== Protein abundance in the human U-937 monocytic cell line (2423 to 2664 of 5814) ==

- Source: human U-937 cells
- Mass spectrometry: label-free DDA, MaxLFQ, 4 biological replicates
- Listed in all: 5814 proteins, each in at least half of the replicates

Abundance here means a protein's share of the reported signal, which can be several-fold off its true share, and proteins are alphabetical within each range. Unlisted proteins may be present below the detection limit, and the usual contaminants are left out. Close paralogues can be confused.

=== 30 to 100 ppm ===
gene,accession
AAGAB,Q6PD74
AAK1,Q2M2I8
ABCB7,O75027
ABCD3,P28288
ABCF3,Q9NUQ8
ABHD12,Q8N2K0
ACAP2,Q15057
ACBD6,Q9BR61
ACOT13,Q9NPJ3
ACTR8,Q9H981
AFG2A,Q8NB90
AGFG1,P52594
AGO2,Q9UKV8
AGPAT5,Q9NUQ2
AKAP1,Q92667
AKAP8L,Q9ULX6
AKAP9,Q99996
ANKFY1,Q9P2R3
AP2S1,P53680
AP3M1,Q9Y2T2
AP3S1,Q92572
ARHGAP25,P42331
ARHGEF7,Q14155
ARID2,Q68CP9
ARL6IP5,O75915
ARMT1,Q9H993
ATAD1,Q8NBU5
BABAM1,Q9NWV8
BAG5,Q9UL15
BAX,Q07812
BPNT2,Q9NX62
BRD2,P25440
BUD31,P41223
C8orf33,Q9H7E9
CALCOCO2,Q13137
CASP1,P29466
CCDC51,Q96ER9
CCDC86,Q9H6F5
CCNT1,O60563
CDK2,P24941
CHAF1A,Q13111
CHAF1B,Q13112
CHD1,O14646
CIAO2B,Q9Y3D0
CNOT9,Q92600
COMMD4,Q9H0A8
CRNKL1,Q9BZJ0
CRYZ,Q08257
CSNK1A1/CSNK1A1L,P48729
CTDP1,Q9Y5B0
CUL5,Q93034
DBR1,Q9UK59
DDX50,Q9BQ39
DERA,Q9Y315
DGKZ,Q13574
DHPS,P49366
DHX8,Q14562
DIAPH3,Q9NSV4
DIS3L2,Q8IYB7
DOCK10,Q96BY6
DPM1,O60762
DYNLRB1,Q9NP97
EDEM3,Q9BZQ6
EIF2D,P41214
EIF4EBP1,Q13541
ELP3,Q9H9T3
ERCC2,P18074
EXOC5,O00471
EXOSC6,Q5RKV6
EXOSC7,Q15024
EXOSC8,Q96B26
FAHD2A,Q96GK7
FBXO6,Q9NRD1
FCER1G,P30273
FOXK1,P85037
FRG1,Q14331
FRYL,O94915
FUCA1,P04066
GCDH,Q92947
GMPPA,Q96IJ6
GMPPB,Q9Y5P6
GNA13,Q14344
GNAS,P63092
GNL1,P36915
GOLPH3,Q9H4A6
GPD1L,Q8N335
GPHN,Q9NQX3
GSK3B,P49841
GTF2E2,P29084
GTF3C5,Q9Y5Q8
GTPBP1,O00178
HCK,P08631
HEATR3,Q7Z4Q2
HEBP1,Q9NRV9
HEBP2,Q9Y5Z4
HIBADH,P31937
HIRIP3,Q9BW71
HMBS,P08397
HOOK3,Q86VS8
HSDL2,Q6YN16
IMP4,Q96G21
IMPA1,P29218
IPO8,O15397
ISY1,Q9ULR0
ITPR1,Q14643
KANK2,Q63ZY3
KIAA1143,Q96AT1
KIF23,Q02241
LANCL1,O43813
LARP7,Q4G0J3
LEMD2,Q8NC56
LGALS8,O00214
LNPEP,Q9UIQ6
LPCAT1,Q8NF37
LRRFIP2,Q9Y608
LSG1,Q9H089
LSM7,Q9UK45
LUC7L,Q9NQ29
LZIC,Q8WZA0
MAP4K4,O95819
MAP7D3,Q8IWC1
MAPRE2,Q15555
MAVS,Q7Z434
MAZ,P56270
MCFD2,Q8NI22
MIX23,Q4VC31
MORF4L2,Q15014
MPI,P34949
MRC2,Q9UBG0
MRPL1,Q9BYD6
MRPL14,Q6P1L8
MRPL15,Q9P015
MRPL44,Q9H9J2
MRPS26,Q9BYN8
MRPS31,Q92665
MRPS34,P82930
MTPAP,Q9NVV4
NAA25,Q14CX7
NCAPD3,P42695
NDRG3,Q9UGV2
NDUFB11,Q9NX14
NDUFV3,P56181
NIPSNAP2,O75323
NOL10,Q9BSC4
NOL7,Q9UMY1
NRBP1,Q9UHY1
NSA2,O95478
NUBP2,Q9Y5Y2
NUDT1,P36639
NUDT19,A8MXV4
NUP37,Q8NFH4
PACSIN3,Q9UKS6
PAK1IP1,Q9NWT1
PC,P11498
PDLIM5,Q96HC4
PDLIM7,Q9NR12
PEF1,Q9UBV8
PEX19/DCAF8,P40855
PGM3,O95394
PHF6,Q8IWS0
PHRF1,Q9P1Y6
PI4KA,P42356
PIGT,Q969N2
PITPNA,Q00169
PLEKHF2,Q9H8W4
PLEKHO2,Q8TD55
PNO1,Q9NRX1
POGZ,Q7Z3K3
POLR1D,Q9Y2S0
PPM1A,P35813
PPM1B,O75688
PPM1F,P49593
PPP1R10,Q96QC0
PPP4R1,Q8TF05
PRPF38A,Q8NAV1
PRRC1,Q96M27
PYCR2,Q96C36
RAB21,Q9UL25
RAB4A,P20338
RAB9A,P51151
RAD23A,P54725
RALB,P11234
RASGRP2,Q7LDG7
RASSF2,P50749
RBM19,Q9Y4C8
RBM42,Q9BTD8
RCOR1,Q9UKL0
RELA,Q2TAM5
RER1,O15258
RHEB,Q15382
RIC8A,Q9NPQ8
RLIG1,Q8N999
RNF2,Q99496
RNF213,Q63HN8
RRP7A,Q9Y3A4
RTF2,Q9BY42
SCO1,O75880
SIRT2,Q8IXJ6
SLC25A11,Q02978
SLC4A2,P04920
SLFN11,Q7Z7L1
SMAD4,Q13485
SMC5,Q8IY18
SNF8,Q96H20
SNUPN,O95149
STING1,Q86WV6
STX4,Q12846
STX7,O15400
SUGP2,Q8IX01
SUPV3L1,Q8IYB8
SYAP1,Q96A49
SYPL1,Q16563
THUMPD3,Q9BV44
TMED7/TICAM2,Q9Y3B3
TNPO2,O14787
TOE1,Q96GM8
TPSAB1/TPSB2,Q15661
TRMT61A,Q96FX7
TSPO,P30536
TTF2,Q9UNY4
UBE2A,P49459
UBE3C,Q15386
UBE4A,Q14139
UBE4B,O95155
UPF3B,Q9BZI7
UQCR10,Q9UDW1
UQCRB,P14927
USP19,O94966
USP48,Q86UV5
UTP3,Q9NQZ2
VIRMA,Q69YN4
VKORC1,Q9BQB6
VPS18,Q9P253
VPS25,Q9BRG1
WASHC5,Q12768
WDR76,Q9H967
WRN,Q14191
WTAP,Q15007
YTHDC1,Q96MU7
ZC3H7A,Q8IWR0
ZCCHC8,Q6NZY4
ZMYND8,Q9ULU4